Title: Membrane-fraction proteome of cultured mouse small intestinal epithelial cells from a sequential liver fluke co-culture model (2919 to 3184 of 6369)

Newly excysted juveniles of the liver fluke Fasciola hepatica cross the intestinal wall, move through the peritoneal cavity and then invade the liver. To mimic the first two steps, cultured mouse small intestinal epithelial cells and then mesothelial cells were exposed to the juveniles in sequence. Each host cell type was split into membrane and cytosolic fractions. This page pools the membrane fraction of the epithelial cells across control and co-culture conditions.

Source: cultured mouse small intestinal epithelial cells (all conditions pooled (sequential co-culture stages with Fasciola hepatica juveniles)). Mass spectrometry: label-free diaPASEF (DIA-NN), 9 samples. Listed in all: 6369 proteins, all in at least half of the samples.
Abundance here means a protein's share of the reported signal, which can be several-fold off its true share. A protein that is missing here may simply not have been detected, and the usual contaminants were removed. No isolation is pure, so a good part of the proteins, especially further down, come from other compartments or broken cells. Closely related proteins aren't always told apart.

• Ndufa3	46 ppm, usual location: mitochondrion
• Siae	46 ppm, usual location: lysosome and cytoplasm
• Ap3d1	46 ppm, usual location: cytoplasm and Golgi
• Lamb2	46 ppm, usual location: secreted and extracellular space
• Ubr5	46 ppm, usual location: nucleus and cytoplasm
• Exosc8	46 ppm, usual location: cytoplasm and nucleus
• Ttll12	46 ppm, usual location: cytoplasm and midbody
• Pak2	46 ppm, usual location: cytoplasm and nucleus
• Ankle2	46 ppm, usual location: endoplasmic reticulum
• Scaf11	46 ppm
• Lcp1	46 ppm, usual location: cytoplasm and cytoskeleton
• Rcor1	46 ppm, usual location: nucleus
• Psme2	46 ppm
• Fermt2	46 ppm, usual location: cytoplasm and cell cortex
• Slc39a10	46 ppm, usual location: cell membrane and apical cell membrane
• Marchf5	45 ppm, usual location: mitochondrion and endoplasmic reticulum
• Rcc1	45 ppm, usual location: nucleus and chromosome
• Sdcbp	45 ppm, usual location: cell junction and focal adhesion
• Marf1	45 ppm, detected in 8 of 9, usual location: peroxisome
• Mavs	45 ppm, usual location: mitochondrion and peroxisome
• Itgax	45 ppm, usual location: membrane
• Man1c1	45 ppm
• Atrx	45 ppm, usual location: nucleus and chromosome
• Dcaf1	45 ppm, usual location: cytoplasm and nucleus
• Pum2	45 ppm, usual location: cytoplasm and cytoplasmic granule
• Rnf121	45 ppm, usual location: endoplasmic reticulum
• Shroom4	45 ppm, usual location: cytoplasm and cytoskeleton
• Cep55	45 ppm, usual location: cytoplasm and cytoskeleton
• Lnpk	45 ppm, usual location: endoplasmic reticulum
• Btf3	45 ppm, usual location: cytoplasm and nucleus
• Gimap1	45 ppm, usual location: endoplasmic reticulum and Golgi
• Dcaf7	45 ppm, usual location: cytoplasm and nucleus
• Chmp1a	45 ppm, detected in 8 of 9, usual location: cytoplasm and endosome membrane
• Thoc6	45 ppm, usual location: nucleus
• Alg11	45 ppm, usual location: endoplasmic reticulum
• Nxn	45 ppm, usual location: cytoplasm and cytosol
• Nme4	45 ppm, usual location: mitochondrion
• Gnpat	45 ppm, usual location: peroxisome
• Rbms2	45 ppm, usual location: nucleus
• Galnt10	45 ppm, usual location: Golgi
• Scyl2	45 ppm, usual location: cytoplasmic vesicle and clathrin-coated vesicle
• Ccnk	45 ppm, usual location: nucleus
• Exoc2	45 ppm, usual location: midbody and midbody ring
• Camk2g	45 ppm, usual location: sarcoplasmic reticulum membrane
• Ccn1	45 ppm, usual location: secreted
• P3h4	45 ppm, usual location: endoplasmic reticulum
• Nploc4	45 ppm, usual location: cytoplasm and cytosol
• Cog5	44 ppm, usual location: cytoplasm and cytosol
• Thoc3	44 ppm, usual location: nucleus
• Rab30	44 ppm, usual location: membrane and Golgi
• Pitpna	44 ppm, usual location: cytoplasm and nucleus
• Sugt1	44 ppm, usual location: cytoplasm and nucleus
• Rhot2	44 ppm, usual location: mitochondrion
• Jak1	44 ppm, usual location: endomembrane system
• Mgat4a	44 ppm, usual location: Golgi and secreted
• Smndc1	44 ppm, usual location: nucleus and cajal body
• Utp18	44 ppm, usual location: nucleus and nucleolus
• Gxylt1	44 ppm, usual location: membrane
• Timm8a1	44 ppm, usual location: mitochondrion
• Hsd3b7	44 ppm, usual location: endoplasmic reticulum
• Tek	44 ppm, usual location: cell membrane and cell junction
• Mcl1	44 ppm, usual location: membrane and cytoplasm
• Rflnb	44 ppm, usual location: cytoplasm and cytoskeleton
• Cep170	44 ppm, usual location: cytoplasm and cytoskeleton
• Uba2	44 ppm, usual location: cytoplasm and nucleus
• Tmed3	44 ppm, usual location: endoplasmic reticulum and Golgi
• Xab2	44 ppm, usual location: nucleus
• S100a13	44 ppm, usual location: cytoplasm and secreted
• Ptdss2	44 ppm, usual location: endoplasmic reticulum and membrane
• Edc3	44 ppm, usual location: cytoplasm and p-body
• Rab27a	44 ppm, usual location: membrane and melanosome
• Ints7	44 ppm, usual location: nucleus and chromosome
• Bles03	44 ppm
• Aars1	44 ppm, usual location: cytoplasm and nucleus
• Paip1	44 ppm, usual location: cytoplasm
• Eif2b4	44 ppm, usual location: cytoplasm and cytosol
• Ces2e	44 ppm, usual location: microsome
• Vwf	44 ppm, usual location: secreted and extracellular space
• Cluh	44 ppm, usual location: cytoplasm and cytoplasmic granule
• Ext2	44 ppm, usual location: Golgi and endoplasmic reticulum
• Gatad2b	44 ppm, usual location: nucleus and chromosome
• Irf2bpl	44 ppm, usual location: nucleus
• B4galt7	44 ppm, usual location: Golgi
• Hcls1	44 ppm, usual location: mitochondrion
• Ehmt2	44 ppm, usual location: nucleus and chromosome
• Atl1	44 ppm, usual location: endoplasmic reticulum and Golgi
• Smpd1	44 ppm, usual location: lysosome and lipid droplet
• Gsn	43 ppm, usual location: cytoplasm and cytoskeleton
• Efr3a	43 ppm, usual location: cell membrane and cytoplasm
• Ctdspl2	43 ppm
• Agfg1	43 ppm, usual location: nucleus and cytoplasmic vesicle
• Gcat	43 ppm, usual location: mitochondrion and nucleus
• Hagh	43 ppm, usual location: mitochondrion and cytoplasm
• Hars1	43 ppm, usual location: cytoplasm
• Rcbtb2	43 ppm, usual location: cytoplasmic vesicle and secretory vesicle
• Me1	43 ppm, usual location: cytoplasm
• Ppp2r2a	43 ppm
• Cln5	43 ppm, usual location: lysosome and membrane
• Grhpr	43 ppm
• Gne	43 ppm, usual location: cytoplasm and cytosol
• Lrch1	43 ppm, usual location: cytoplasm
• Snx27	43 ppm, usual location: early endosome membrane and cytoplasm
• Rcl1	43 ppm, usual location: nucleus and nucleolus
• Atp6v1f	43 ppm, usual location: cytoplasmic vesicle and secretory vesicle
• Sidt2	43 ppm, usual location: lysosome and cell membrane
• Tinagl1	43 ppm, usual location: secreted
• Mfap1a/Mfap1b	43 ppm, usual location: nucleus
• Sys1	43 ppm, usual location: Golgi
• Eif2b3	43 ppm
• Pdcd6	43 ppm, usual location: endoplasmic reticulum and cytoplasmic vesicle
• Hdac3	43 ppm, usual location: nucleus and chromosome
• Ppwd1	43 ppm, usual location: nucleus
• Fahd1	43 ppm, usual location: mitochondrion and cytoplasm
• Tmem177	43 ppm, usual location: mitochondrion
• Alg2	43 ppm, usual location: endoplasmic reticulum
• Iqgap2	43 ppm
• Spag9	43 ppm, usual location: cytoplasm and perinuclear region
• Npepl1	43 ppm
• Polr2l	43 ppm, usual location: nucleus and nucleolus
• Ddx24	43 ppm, usual location: cytoplasm and nucleus
• Cd9	43 ppm, usual location: cell membrane and membrane
• Abhd17b	43 ppm, usual location: cell membrane and recycling endosome membrane
• Serinc1	43 ppm, usual location: endoplasmic reticulum
• Nedd4l	43 ppm, usual location: cytoplasm and Golgi
• Chid1	43 ppm, usual location: secreted and lysosome
• Cst3	43 ppm, usual location: secreted
• Mrrf	43 ppm, usual location: mitochondrion
• Reep6	43 ppm, usual location: endoplasmic reticulum and cytoplasmic vesicle
• Tm2d2	43 ppm, usual location: membrane
• Ipo9	43 ppm, usual location: cytoplasm and nucleus
• Utp3	43 ppm, usual location: nucleus and nucleolus
• Txndc11	42 ppm, usual location: endoplasmic reticulum
• Plscr2	42 ppm, usual location: membrane
• Cope	42 ppm, usual location: cytoplasm and Golgi
• Abca1	42 ppm, usual location: cell membrane and endosome
• Sorbs3	42 ppm, usual location: cell junction and focal adhesion
• Pla2g15	42 ppm, usual location: secreted and lysosome
• Gpr137b	42 ppm, usual location: lysosome
• Tbl2	42 ppm
• Fgfr1op2	42 ppm, usual location: cytoplasm
• Exoc3l2	42 ppm
• Ndufaf4	42 ppm, usual location: mitochondrion and membrane
• Mpv17	42 ppm, usual location: mitochondrion
• Cisd2	42 ppm, usual location: endoplasmic reticulum and mitochondrion
• Slc5a3	42 ppm, usual location: apical cell membrane and basolateral cell membrane
• Nt5c3a	42 ppm, usual location: cytoplasm
• Hspa14	42 ppm, usual location: cytoplasm and cytosol
• Thoc7	42 ppm, usual location: cytoplasm and nucleus
• Llgl1	42 ppm, usual location: early endosome membrane and Golgi
• Nup35	42 ppm, usual location: nucleus and nuclear pore complex
• Pgp	42 ppm, detected in 7 of 9
• Mrpl20	42 ppm, usual location: mitochondrion
• Commd10	42 ppm, usual location: cytoplasm and nucleus
• Rbm5	42 ppm, usual location: nucleus
• Ddx52	42 ppm, usual location: nucleus and nucleolus
• Shisa4	42 ppm, usual location: membrane
• Ube2m	42 ppm
• Dpp7	42 ppm, usual location: lysosome and cytoplasmic vesicle
• B3GNT2	42 ppm, usual location: Golgi
• Umps	42 ppm
• Pbdc1	42 ppm
• Prmt5	42 ppm, usual location: cytoplasm and nucleus
• Zw10	42 ppm, usual location: cytoplasm and endoplasmic reticulum
• Rbbp5	42 ppm, usual location: nucleus
• Bms1	42 ppm
• Cdk18	42 ppm
• Timm10b	42 ppm, usual location: mitochondrion
• Cox6a1	42 ppm, detected in 8 of 9, usual location: mitochondrion
• Slco4a1	42 ppm, usual location: cell membrane
• Exoc1	41 ppm, usual location: midbody and midbody ring
• Ubl4a	41 ppm, usual location: cytoplasm and cytosol
• Stx18	41 ppm, usual location: endoplasmic reticulum and Golgi
• Tnfrsf12a	41 ppm, usual location: membrane
• Gtf3c1	41 ppm, usual location: nucleus
• Hsdl1	41 ppm, usual location: mitochondrion
• Naa10	41 ppm, usual location: cytoplasm and nucleus
• Pithd1	41 ppm, usual location: cytoplasm
• Ddrgk1	41 ppm, usual location: endoplasmic reticulum
• Mtif3	41 ppm, usual location: mitochondrion
• Yipf1	41 ppm, usual location: Golgi and late endosome membrane
• Ash2l	41 ppm, usual location: nucleus
• Drg2	41 ppm, usual location: nucleus and cytoplasm
• Exoc7	41 ppm, usual location: cytoplasm and cytosol
• Cmc1	41 ppm, usual location: mitochondrion
• Rtn4ip1	41 ppm, usual location: mitochondrion
• Crnkl1	41 ppm, usual location: nucleus
• Snap47	41 ppm, usual location: endomembrane system and cytoplasm
• Gpr107	41 ppm, usual location: cell membrane and Golgi
• Vrk1	41 ppm, usual location: nucleus and cytoplasm
• Cpsf4	41 ppm, usual location: nucleus
• Ecsit	41 ppm, usual location: cytoplasm and nucleus
• Tfip11	41 ppm, usual location: cytoplasm and nucleus
• Myl12a	41 ppm
• Ube2g2	41 ppm, detected in 8 of 9, usual location: endoplasmic reticulum and lipid droplet
• Lemd2	41 ppm, usual location: nucleus and cytoplasm
• Mre11	41 ppm, usual location: nucleus and chromosome
• Hectd1	41 ppm
• Slc38a2	41 ppm, usual location: cell membrane
• Extl3	41 ppm, usual location: endoplasmic reticulum and Golgi
• C3	41 ppm, usual location: secreted and cell surface
• Tma7	41 ppm
• Selenon	41 ppm, usual location: endoplasmic reticulum
• Ccdc85b	41 ppm, usual location: nucleus and cytoplasm
• Yap1	41 ppm, usual location: cytoplasm and nucleus
• Rab3d	41 ppm, usual location: cell membrane
• Sars2	41 ppm, usual location: mitochondrion
• Timm29	41 ppm, usual location: mitochondrion
• Ppm1g	41 ppm, usual location: nucleus and membrane
• Thumpd1	41 ppm
• Anp32a	41 ppm, usual location: nucleus and cytoplasm
• Elp3	40 ppm, usual location: cytoplasm and nucleus
• Rpa1	40 ppm, usual location: nucleus and pml body
• Cmas	40 ppm, usual location: nucleus
• Sdad1	40 ppm, usual location: nucleus and nucleolus
• Ints1	40 ppm, usual location: nucleus
• Bloc1s1	40 ppm, usual location: mitochondrion and cytoplasm
• Insr	40 ppm, usual location: cell membrane and recycling endosome membrane
• Nol6	40 ppm, usual location: nucleus and nucleolus
• Dmac1	40 ppm, usual location: mitochondrion
• Slc38a7	40 ppm, usual location: lysosome and cell projection
• Gorasp1	40 ppm, usual location: Golgi
• Xpo7	40 ppm, usual location: cytoplasm and nucleus
• Nckap1	40 ppm, usual location: cell membrane and cell projection
• Cpne3	40 ppm, usual location: nucleus and cytoplasm
• Igf2r	40 ppm, usual location: Golgi and endosome membrane
• Trappc13	40 ppm
• Emg1	40 ppm, usual location: nucleus and nucleolus
• Ltbp3	40 ppm, usual location: secreted and extracellular space
• Hspbp1	40 ppm
• Pgap1	40 ppm, usual location: endoplasmic reticulum
• Kdelr1	40 ppm, usual location: Golgi and cytoplasmic vesicle
• Slc35f6	40 ppm, usual location: mitochondrion and lysosome
• Pear1	40 ppm, usual location: cell membrane and cell projection
• Pdpr	40 ppm, usual location: mitochondrion
• Mtmr2	40 ppm, usual location: cytoplasm and early endosome membrane
• Coq5	40 ppm, usual location: mitochondrion
• RtcA	40 ppm, usual location: nucleus and nucleoplasm
• Zc3h11a	40 ppm, usual location: nucleus
• Srp14	40 ppm, usual location: cytoplasm
• Msh6	40 ppm, usual location: nucleus and chromosome
• Eps15	40 ppm, usual location: cytoplasm and cell membrane
• Tmem223	40 ppm, usual location: mitochondrion
• Asns	40 ppm
• Qsox1	40 ppm, usual location: Golgi and secreted
• Dgke	40 ppm, usual location: membrane and cytoplasm
• Mmp14	40 ppm, usual location: cell membrane and melanosome
• Plpbp	40 ppm
• Nap1l4	40 ppm, usual location: nucleus and cytoplasm
• Rpa3	40 ppm, usual location: nucleus
• Pdcl3	40 ppm, usual location: cytoplasm and perinuclear region
• Tsku	40 ppm, usual location: secreted
• Csnk1g1/Csnk1g3	40 ppm, usual location: cytoplasm
• Coa6	40 ppm, usual location: mitochondrion
• Dnajc7	40 ppm, usual location: cytoplasm and nucleus
• Sympk	40 ppm, usual location: cytoplasm and cytoskeleton
• Dnajb6	40 ppm, usual location: cytoplasm and perinuclear region
• Reep4	40 ppm, usual location: endoplasmic reticulum
• Tollip	39 ppm, usual location: cytoplasm and endosome
• Bmp2k	39 ppm, usual location: nucleus
• Lpcat4	39 ppm, usual location: endoplasmic reticulum
• Blmh	39 ppm, usual location: cytoplasm and cytoplasmic granule
• Iah1	39 ppm
• Abcd1	39 ppm, usual location: peroxisome and mitochondrion
• Idh1	39 ppm, usual location: cytoplasm and cytosol
• Mdn1	39 ppm
• Septin4	39 ppm, usual location: cytoplasm and cell projection